## SSII-3, Soluble starch synthase II-3 in Oryza sativa [D0TZR2]

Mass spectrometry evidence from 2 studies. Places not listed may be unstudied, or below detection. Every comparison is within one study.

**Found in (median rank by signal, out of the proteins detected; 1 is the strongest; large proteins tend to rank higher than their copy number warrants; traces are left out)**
seed | no. 260 of 6000 (1 study)
leaf | no. 4400 of 7800 (1 study)

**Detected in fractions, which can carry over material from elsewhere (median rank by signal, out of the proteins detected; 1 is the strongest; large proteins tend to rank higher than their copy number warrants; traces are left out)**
mature grain, starch granules | no. 110 of 1200 (1 study)

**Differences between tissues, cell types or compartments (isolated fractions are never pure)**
Oryza sativa | seed vs leaf | 36x higher (n=3)